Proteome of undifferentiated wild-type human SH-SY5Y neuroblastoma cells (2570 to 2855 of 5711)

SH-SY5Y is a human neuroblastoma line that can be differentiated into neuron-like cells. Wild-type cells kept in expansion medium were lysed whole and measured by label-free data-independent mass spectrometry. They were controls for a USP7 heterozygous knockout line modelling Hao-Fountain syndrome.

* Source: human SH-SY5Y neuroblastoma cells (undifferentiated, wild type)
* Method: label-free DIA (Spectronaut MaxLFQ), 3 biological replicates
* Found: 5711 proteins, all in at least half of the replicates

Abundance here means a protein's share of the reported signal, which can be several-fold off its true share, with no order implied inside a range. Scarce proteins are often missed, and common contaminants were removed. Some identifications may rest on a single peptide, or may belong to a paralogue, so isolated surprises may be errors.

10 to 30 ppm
gene	protein
A0A1W2PRB8	readthrough, Cofactor required for Sp1 transcriptional activation subunit 6
A0A6Q8PF18	readthrough, Tripartite motif-containing protein 2
AAMP	Angio-associated migratory cell protein
AATF	Protein AATF
ABAT	4-aminobutyrate aminotransferase, mitochondrial
ADAM22	Disintegrin and metalloproteinase domain-containing protein 22
ADO	2-aminoethanethiol dioxygenase
ADRM1	Proteasomal ubiquitin receptor ADRM1
AIDA	Axin interactor, dorsalization-associated protein
AKT1S1	Proline-rich AKT1 substrate 1
ALDH4A1	Delta-1-pyrroline-5-carboxylate dehydrogenase, mitochondrial
ALG5	Dolichyl-phosphate beta-glucosyltransferase
ANKFY1	Rabankyrin-5
AP3M1	AP-3 complex subunit mu-1
APOOL	MICOS complex subunit MIC27
ARMT1	Damage-control phosphatase ARMT1
ARVCF	Splicing regulator ARVCF
ASL	Argininosuccinate lyase
ATG4B	Cysteine protease ATG4B
ATL2	Atlastin-2
ATP6V1D	V-type proton ATPase subunit D
B3GAT3	Galactosylgalactosylxylosylprotein 3-beta-glucuronosyltransferase 3
BAG5	BAG family molecular chaperone regulator 5
BCAT2	Branched-chain-amino-acid aminotransferase, mitochondrial
BCL7C	B-cell CLL/lymphoma 7 protein family member C
BICD2	Protein bicaudal D homolog 2
BID	BH3-interacting domain death agonist
BNIP1	Vesicle transport protein SEC20
BPNT2	Golgi-resident adenosine 3',5'-bisphosphate 3'-phosphatase
C5orf22	UPF0489 protein C5orf22
CCDC22	Coiled-coil domain-containing protein 22
CCDC88A	Girdin
CCNA2	Cyclin-A2
CD81	CD81 antigen
CDC16	Cell division cycle protein 16 homolog
CDC27	Cell division cycle protein 27 homolog
CDKN2AIP	CDKN2A-interacting protein
CEP97	Centrosomal protein of 97 kDa
CHAF1B	Chromatin assembly factor 1 subunit B
CHD1L	Chromodomain-helicase-DNA-binding protein 1-like
CHD8	Chromodomain-helicase-DNA-binding protein 8
CHMP5	Charged multivesicular body protein 5
CHMP6	Charged multivesicular body protein 6
CIAO1	Probable cytosolic iron-sulfur protein assembly protein CIAO1
CIAO2B	Cytosolic iron-sulfur assembly component 2B
CLGN	Calmegin
CLPTM1L	Isoform of Q96KA5, Cisplatin resistance related protein CRR9p, isoform CRA_c
CNPY3	Protein canopy homolog 3
COA3	Cytochrome c oxidase assembly factor 3 homolog, mitochondrial
COG2	Conserved oligomeric Golgi complex subunit 2
COG4	Conserved oligomeric Golgi complex subunit 4
COG5	Conserved oligomeric Golgi complex subunit 5
COL9A1	Collagen alpha-1(IX) chain
COPS7B	COP9 signalosome complex subunit 7b
CRACD	Capping protein-inhibiting regulator of actin dynamics
CRYM	Ketimine reductase mu-crystallin
CTTNBP2NL	CTTNBP2 N-terminal-like protein
CWC22	Pre-mRNA-splicing factor CWC22 homolog
CYB5R1	NADH-cytochrome b5 reductase 1
DCAKD	Dephospho-CoA kinase domain-containing protein
DCUN1D5	DCN1-like protein 5
DDX49	Probable ATP-dependent RNA helicase DDX49
DHCR7	7-dehydrocholesterol reductase
DHPS	Deoxyhypusine synthase
DIS3L2	DIS3-like exonuclease 2
DMAP1	DNA methyltransferase 1-associated protein 1
DNAJC3	DnaJ homolog subfamily C member 3
DNM1	Dynamin-1
DPP7	Dipeptidyl peptidase 2
DPP9	Dipeptidyl peptidase 9
EHD3	EH domain-containing protein 3
EIPR1	EARP and GARP complex-interacting protein 1
ELP3	Elongator complex protein 3
EMC2	ER membrane protein complex subunit 2
EMC4	ER membrane protein complex subunit 4
EPB41L5	Band 4.1-like protein 5
EPN1	Epsin-1
EPS15	Epidermal growth factor receptor substrate 15
ETHE1	Persulfide dioxygenase ETHE1, mitochondrial
EXOSC8	Exosome complex component RRP43
FASTKD2	FAST kinase domain-containing protein 2, mitochondrial
FHOD1	FH1/FH2 domain-containing protein 1
FN3KRP	Ketosamine-3-kinase
FNBP1	Formin-binding protein 1
FNDC3A	Fibronectin type-III domain-containing protein 3A
FNTA	Protein farnesyltransferase/geranylgeranyltransferase type-1 subunit alpha
FOXK1	Forkhead box protein K1
GABPA	GA-binding protein alpha chain
GAK	Cyclin-G-associated kinase
GALNT7	N-acetylgalactosaminyltransferase 7
GATAD2A	Transcriptional repressor p66-alpha
GBF1	Golgi-specific brefeldin A-resistance guanine nucleotide exchange factor 1
GCLC	Glutamate--cysteine ligase catalytic subunit
GEMIN6	Gem-associated protein 6
GET4	Golgi to ER traffic protein 4 homolog
GID8	Glucose-induced degradation protein 8 homolog
GINS1	DNA replication complex GINS protein PSF1
GLA	Alpha-galactosidase A
GPD1L	Glycerol-3-phosphate dehydrogenase 1-like protein
GPX4	Phospholipid hydroperoxide glutathione peroxidase GPX4
GRIPAP1	GRIP1-associated protein 1
HBS1L	HBS1-like protein
HGS	Isoform of O14964, Hepatocyte growth factor-regulated tyrosine kinase substrate
HIKESHI	Protein Hikeshi
HIP1	Huntingtin-interacting protein 1
HMG20A	High mobility group protein 20A
HMGCL	Hydroxymethylglutaryl-CoA lyase, mitochondrial
HMGCS1	Hydroxymethylglutaryl-CoA synthase, cytoplasmic
HMOX2	Heme oxygenase 2
HNRNPCL3/HNRNPCL1/HNRNPCL4	Heterogeneous nuclear ribonucleoprotein C-like 3
HOOK3	Protein Hook homolog 3
HSPA13	Heat shock 70 kDa protein 13
HTT	Huntingtin
IFT27	Intraflagellar transport protein 27 homolog
IKBIP	Inhibitor of nuclear factor kappa-B kinase-interacting protein
ILK	Scaffold protein ILK
IMP3	U3 small nucleolar ribonucleoprotein protein IMP3
INPPL1	Phosphatidylinositol 3,4,5-trisphosphate 5-phosphatase 2
INTS11	Integrator complex subunit 11
INTS13	Integrator complex subunit 13
INTS3	Integrator complex subunit 3
IPO8	Importin-8
ITSN1	Intersectin-1
KGD4	Alpha-ketoglutarate dehydrogenase component 4
KIF1B	Kinesin-like protein KIF1B
KIF22	Kinesin-like protein KIF22
KNOP1	Lysine-rich nucleolar protein 1
KNTC1	Kinetochore-associated protein 1
LAMTOR5	Ragulator complex protein LAMTOR5
LCMT1	Leucine carboxyl methyltransferase 1
LPCAT1	Lysophosphatidylcholine acyltransferase 1
LPCAT2	Lysophosphatidylcholine acyltransferase 2
LRRFIP2	Leucine-rich repeat flightless-interacting protein 2
LTN1	E3 ubiquitin-protein ligase listerin
LYAR	Cell growth-regulating nucleolar protein
MACROD1	Isoform of Q9BQ69, ADP-ribose glycohydrolase MACROD1
MAN1A1	Mannosyl-oligosaccharide 1,2-alpha-mannosidase IA
MCCC1	Methylcrotonoyl-CoA carboxylase subunit alpha, mitochondrial
MCFD2	Multiple coagulation factor deficiency protein 2
MCM3AP	Germinal-center associated nuclear protein
MFAP1	Microfibrillar-associated protein 1
MFN1	Mitofusin-1
MOV10	Helicase MOV-10
MPHOSPH8	M-phase phosphoprotein 8
MRI1	Methylthioribose-1-phosphate isomerase
MRPL2	Large ribosomal subunit protein uL2m
MRPL21	Large ribosomal subunit protein bL21m
MRPL3	Large ribosomal subunit protein uL3m
MRPL48	Large ribosomal subunit protein mL48
MRPS14	Small ribosomal subunit protein uS14m
MRPS15	Small ribosomal subunit protein uS15m
MRPS26	Small ribosomal subunit protein mS26
MRPS30	Large ribosomal subunit protein mL65
MRPS34	Small ribosomal subunit protein mS34
MRPS35	Small ribosomal subunit protein mS35
MSH3	DNA mismatch repair protein Msh3
MSTO1	Protein misato homolog 1
MTPAP	Poly(A) RNA polymerase, mitochondrial
MUSK	Muscle, skeletal receptor tyrosine-protein kinase
MYO18A	Unconventional myosin-XVIIIa
MYO9B	Unconventional myosin-IXb
NACC1	Nucleus accumbens-associated protein 1
NCBP3	Nuclear cap-binding protein subunit 3
NCS1	Neuronal calcium sensor 1
NDC80	Kinetochore protein NDC80 homolog
NDUFA11	NADH dehydrogenase [ubiquinone] 1 alpha subcomplex subunit 11
NECAP2	Adaptin ear-binding coat-associated protein 2
NOC4L	Nucleolar complex protein 4 homolog
NOL6	Nucleolar protein 6
NPM3	Nucleoplasmin-3
NT5DC1	5'-nucleotidase domain-containing protein 1
NTMT1	N-terminal Xaa-Pro-Lys N-methyltransferase 1
NUDCD2	NudC domain-containing protein 2
NUDT19	Acyl-coenzyme A diphosphatase NUDT19
ORC4	Origin recognition complex subunit 4
P3H3	Prolyl 3-hydroxylase 3
PARN	Poly(A)-specific ribonuclease PARN
PCM1	Pericentriolar material 1 protein
PCOLCE	Procollagen C-endopeptidase enhancer 1
PCYT1A	Choline-phosphate cytidylyltransferase A
PDE6D	Retinal rod rhodopsin-sensitive cGMP 3',5'-cyclic phosphodiesterase subunit delta
PDPR	Pyruvate dehydrogenase phosphatase regulatory subunit, mitochondrial
PDXDC1	Pyridoxal-dependent decarboxylase domain-containing protein 1
PDXP	Chronophin
PEX19	Peroxisomal biogenesis factor 19
PHAX	Phosphorylated adapter RNA export protein
PHC2	Polyhomeotic-like protein 2
PI4K2A	Phosphatidylinositol 4-kinase type 2-alpha
PIGK	GPI-anchor transamidase
PIP4K2C	Phosphatidylinositol 5-phosphate 4-kinase type-2 gamma
PKN1	Serine/threonine-protein kinase N1
PLXNA4	Plexin-A4
PLXNB2	Plexin-B2
POLR1B	DNA-directed RNA polymerase I subunit RPA2
POP1	Ribonucleases P/MRP protein subunit POP1
PPIG	Peptidyl-prolyl cis-trans isomerase G
PPM1F	Protein phosphatase 1F
PPP4R2	Serine/threonine-protein phosphatase 4 regulatory subunit 2
PRKAA1	5'-AMP-activated protein kinase catalytic subunit alpha-1
PRPF38B	Pre-mRNA-splicing factor 38B
PRUNE1	Exopolyphosphatase PRUNE1
PSME3IP1	PSME3-interacting protein
PSME4	Proteasome activator complex subunit 4
PWP1	Periodic tryptophan protein 1 homolog
QSOX2	Sulfhydryl oxidase 2
RAB23	Ras-related protein Rab-23
RAB5B	Ras-related protein Rab-5B
RABEP1	Rab GTPase-binding effector protein 1
RABGGTA	Geranylgeranyl transferase type-2 subunit alpha
RAI1	Retinoic acid-induced protein 1
RBBP9	Serine hydrolase RBBP9
RBM15	RNA-binding protein 15
RBM27	RNA-binding protein 27
RBMS3	RNA-binding motif, single-stranded-interacting protein 3
RNASEH2C	Ribonuclease H2 subunit C
RPF2	Ribosome production factor 2 homolog
RPL36AL	Ribosomal protein eL42-like
SAAL1	Protein SAAL1
SAMHD1	Deoxynucleoside triphosphate triphosphohydrolase SAMHD1
SARS2	Serine--tRNA ligase, mitochondrial
SCAF8	SR-related and CTD-associated factor 8
SDAD1	Protein SDA1 homolog
SEPTIN8	Septin-8
SERPINB1	Leukocyte elastase inhibitor
SETD3	Actin-histidine N-methyltransferase
SHD	SH2 domain-containing adapter protein D
SHPK	Sedoheptulokinase
SLC25A10	Mitochondrial dicarboxylate carrier
SLC30A9	Proton-coupled zinc antiporter SLC30A9, mitochondrial
SLC7A5	Large neutral amino acids transporter small subunit 1
SMAD2	Mothers against decapentaplegic homolog 2
SMARCAD1	SWI/SNF-related matrix-associated actin-dependent regulator of chromatin subfamily A containing DEAD/H box 1
SNRNP27	U4/U6.U5 small nuclear ribonucleoprotein 27 kDa protein
SNX7	Sorting nexin-7
SPR	Sepiapterin reductase
SRBD1	S1 RNA-binding domain-containing protein 1
STIM1	Stromal interaction molecule 1
STK4	Serine/threonine-protein kinase 4
SUGP1	SURP and G-patch domain-containing protein 1
TAOK1	Serine/threonine-protein kinase TAO1
TBC1D15	TBC1 domain family member 15
TBL2	Transducin beta-like protein 2
TBX2	T-box transcription factor TBX2
TCP11L1	T-complex protein 11-like protein 1
TELO2	Telomere length regulation protein TEL2 homolog
TFAP2B	Transcription factor AP-2-beta
TGOLN2	Trans-Golgi network integral membrane protein 2
THOC7	THO complex subunit 7
TIMELESS	Protein timeless homolog
TIMM8A	Mitochondrial import inner membrane translocase subunit Tim8 A
TM9SF2	Transmembrane 9 superfamily member 2
TMEM263	Transmembrane protein 263
TMX2	Thioredoxin-related transmembrane protein 2
TMX4	Thioredoxin-related transmembrane protein 4
TOM1L1	TOM1-like protein 1
TRAPPC4	Trafficking protein particle complex subunit 4
TRIM33	E3 ubiquitin-protein ligase TRIM33
TRIP10	Cdc42-interacting protein 4
TRMT5	tRNA (guanine(37)-N(1))-methyltransferase
TTC1	Tetratricopeptide repeat protein 1
TXNL4A	Thioredoxin-like protein 4A
UBE2R2	Ubiquitin-conjugating enzyme E2 R2
UBE4A	Ubiquitin conjugation factor E4 A
UBE4B	Ubiquitin conjugation factor E4 B
UCHL3	Ubiquitin carboxyl-terminal hydrolase isozyme L3
USP24	Ubiquitin carboxyl-terminal hydrolase 24
USP47	Ubiquitin carboxyl-terminal hydrolase 47
UTP3	Something about silencing protein 10
UTP4	U3 small nucleolar RNA-associated protein 4 homolog
VASP	Vasodilator-stimulated phosphoprotein
VEZF1	Vascular endothelial zinc finger 1
VIRMA	Protein virilizer homolog
VPS18	Vacuolar protein sorting-associated protein 18 homolog
VPS39	Vam6/Vps39-like protein
VPS52	Vacuolar protein sorting-associated protein 52 homolog
VPS53	Vacuolar protein sorting-associated protein 53 homolog
WDR11	WD repeat-containing protein 11
WTAP	Pre-mRNA-splicing regulator WTAP
YTHDC1	YTH domain-containing protein 1
YY1	Transcriptional repressor protein YY1
ZC2HC1A	Zinc finger C2HC domain-containing protein 1A
ZC3HC1	Zinc finger C3HC-type protein 1
ZCCHC8	Zinc finger CCHC domain-containing protein 8
ZMYM4	Zinc finger MYM-type protein 4
ZNF598	E3 ubiquitin-protein ligase ZNF598
ZRANB2	Zinc finger Ran-binding domain-containing protein 2